RPS16, Small ribosomal subunit protein uS9, Oryctolagus cuniculus

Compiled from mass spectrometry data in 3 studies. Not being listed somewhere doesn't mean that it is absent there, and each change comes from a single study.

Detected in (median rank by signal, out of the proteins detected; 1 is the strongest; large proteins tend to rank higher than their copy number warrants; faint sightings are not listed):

liver (Oryctolagus cuniculus with Rabbit haemorrhagic disease virus)	#96 of 1200 (1 study)
liver	#220 of 1100 (1 study)
heart left ventricle	#730 of 4300 (1 study)

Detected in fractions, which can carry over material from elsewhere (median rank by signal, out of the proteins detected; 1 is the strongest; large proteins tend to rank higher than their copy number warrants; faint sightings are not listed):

brain, extracellular vesicles	#280 of 1600 (1 study)